Proteins captured by the XO44 kinase probe in human MV4-11 leukaemia cells

XO44 is a cell-permeable probe built on a promiscuous kinase-binding scaffold. It forms a covalent bond with the conserved catalytic lysine in the ATP pocket of many kinases. After labelling live MV4-11 acute myeloid leukaemia cells, the probe-tagged proteins were clicked to biotin, pulled down on streptavidin beads and identified by label-free mass spectrometry. Control cells received vehicle instead of the probe, so proteins enriched over that control are candidate probe targets.

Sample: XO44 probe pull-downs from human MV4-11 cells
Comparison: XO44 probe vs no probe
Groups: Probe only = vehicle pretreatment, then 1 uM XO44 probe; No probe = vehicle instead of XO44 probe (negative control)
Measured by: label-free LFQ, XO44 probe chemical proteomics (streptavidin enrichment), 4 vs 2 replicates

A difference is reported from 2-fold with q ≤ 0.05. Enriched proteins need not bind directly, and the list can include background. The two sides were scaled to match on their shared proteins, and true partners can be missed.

Of 85 proteins tested, 51 were enriched.

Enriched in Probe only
CDK6 – Cyclin-dependent kinase 6 [Q00534]  250-fold, q=5e-08
NEK9 – Serine/threonine-protein kinase Nek9 [Q8TD19]  210-fold, q=8e-06
BTK – Tyrosine-protein kinase BTK [Q06187]  180-fold, q=4e-06
STK26 – Serine/threonine-protein kinase 26 [Q9P289]  48-fold, q=2e-06
CDK1 – Cyclin-dependent kinase 1 [P06493]  36-fold, q=1e-06
MAP3K4 – Mitogen-activated protein kinase kinase kinase 4 [Q9Y6R4]  29-fold, q=5e-05
HCK – Tyrosine-protein kinase HCK [P08631]  28-fold, q=1e-05
PAK2 – Serine/threonine-protein kinase PAK 2 [Q13177]  21-fold, q=1e-06
CDK12 – Cyclin-dependent kinase 12 [Q9NYV4]  20-fold, q=6e-07
RPS6KA1 – Ribosomal protein S6 kinase alpha-1 [Q15418]  19-fold, q=0.0001
RPS6KA3 – Ribosomal protein S6 kinase alpha-3 [P51812]  16-fold, q=1e-05
MAPK1 – Mitogen-activated protein kinase 1 [P28482]  13-fold, q=2e-06
TBK1 – Serine/threonine-protein kinase TBK1 [Q9UHD2]  5.9-fold, q=2e-05
MAPK14 – Mitogen-activated protein kinase 14 [Q16539]  4.7-fold, q=0.006
PTK2B – Protein-tyrosine kinase 2-beta [Q14289]  3-fold, q=0.0002
EIF2AK4 – eIF-2-alpha kinase GCN2 [Q9P2K8]  2.8-fold, q=0.0002
PFKL – ATP-dependent 6-phosphofructokinase, liver type [P17858]  2.7-fold, q=0.0005
MAP3K7 – Mitogen-activated protein kinase kinase kinase 7 [O43318]  2.6-fold, q=0.0001
MAP2K2 – Dual specificity mitogen-activated protein kinase kinase 2 [P36507]  2.2-fold, q=0.002
PFKP – ATP-dependent 6-phosphofructokinase, platelet type [Q01813]  2-fold, q=0.003

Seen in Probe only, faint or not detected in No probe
LYN – Tyrosine-protein kinase Lyn [P07948]  4/4 replicates
PRKAA1 – 5'-AMP-activated protein kinase catalytic subunit alpha-1 [Q13131]  4/4 replicates
CDK2 – Cyclin-dependent kinase 2 [P24941]  4/4 replicates
LIMK1 – LIM domain kinase 1 [P53667]  4/4 replicates
MAP4K5 – Mitogen-activated protein kinase kinase kinase kinase 5 [Q9Y4K4]  4/4 replicates
AURKA – Aurora kinase A [O14965]  4/4 replicates
TLK2 – Serine/threonine-protein kinase tousled-like 2 [Q86UE8]  4/4 replicates
FER – Tyrosine-protein kinase Fer [P16591]  4/4 replicates
SGK3 – Serine/threonine-protein kinase Sgk3 [Q96BR1]  4/4 replicates
CDK9 – Cyclin-dependent kinase 9 [P50750]  4/4 replicates
STK25 – Serine/threonine-protein kinase 25 [O00506]  4/4 replicates
STK10 – Serine/threonine-protein kinase 10 [O94804]  4/4 replicates
MAP4K4 – Mitogen-activated protein kinase kinase kinase kinase 4 [O95819]  4/4 replicates
IRAK1 – Interleukin-1 receptor-associated kinase 1 [P51617]  4/4 replicates
TEC – Tyrosine-protein kinase Tec [P42680]  4/4 replicates
MAPK3 – Mitogen-activated protein kinase 3 [P27361]  4/4 replicates
JAK1 – Tyrosine-protein kinase JAK1 [P23458]  4/4 replicates
GSK3B – Glycogen synthase kinase-3 beta [P49841]  4/4 replicates
FGR – Tyrosine-protein kinase Fgr [P09769]  4/4 replicates
PTK2 – Focal adhesion kinase 1 [Q05397]  4/4 replicates
MAPK9 – Mitogen-activated protein kinase 9 [P45984]  4/4 replicates
NEK3 – Serine/threonine-protein kinase Nek3 [P51956]  4/4 replicates
PFKM – ATP-dependent 6-phosphofructokinase, muscle type [P08237]  4/4 replicates
TYK2 – Non-receptor tyrosine-protein kinase TYK2 [P29597]  4/4 replicates
DYRK1A – Dual specificity tyrosine-phosphorylation-regulated kinase 1A [Q13627]  4/4 replicates
MAP4K1 – Mitogen-activated protein kinase kinase kinase kinase 1 [Q92918]  4/4 replicates
STK38L – Serine/threonine-protein kinase 38-like [Q9Y2H1]  4/4 replicates
TLK1 – Serine/threonine-protein kinase tousled-like 1 [Q9UKI8]  4/4 replicates
MASTL – Serine/threonine-protein kinase greatwall [Q96GX5]  4/4 replicates
JAK2 – Tyrosine-protein kinase JAK2 [O60674]  4/4 replicates
LATS1 – Serine/threonine-protein kinase LATS1 [O95835]  4/4 replicates

Nearly every strongly enriched protein is a protein kinase, spanning CDKs, MAP kinase cascade members, RSKs and Src- and Tec-family tyrosine kinases such as HCK, LYN and BTK. The phosphofructokinases PFKL and PFKP also bind ATP and are modestly enriched. This is a pull-down, so enrichment reflects probe reactivity and abundance rather than cellular protein levels.